# Compounds identified in raw corn (Zea mays)

Raw corn kernels were extracted with ethanol and analysed by reverse-phase liquid chromatography with tandem mass spectrometry in positive ion mode. Compounds were named by matching fragment spectra to reference libraries.

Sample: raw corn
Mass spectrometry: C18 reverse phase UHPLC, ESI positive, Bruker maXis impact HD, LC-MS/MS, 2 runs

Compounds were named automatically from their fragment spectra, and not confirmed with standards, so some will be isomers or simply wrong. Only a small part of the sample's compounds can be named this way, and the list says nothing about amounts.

| molecule | runs seen in |
| --- | --- |
| Diferuloylputrescine | 2/2 |
| Feruloylputrescine | 2/2 |
| Tryptophan | 2/2 |
| Tyrosine | 2/2 |
| Glu-Val-Phe | 1/2 |
| N6-Succinyladenosine | 1/2 |
| Phenylalanine | 1/2 |
| Sinapic acid | 1/2 |

Feruloylputrescine and diferuloylputrescine are hydroxycinnamic acid amides of polyamines that are well known in maize kernels. Sinapic acid belongs to the same phenylpropanoid family.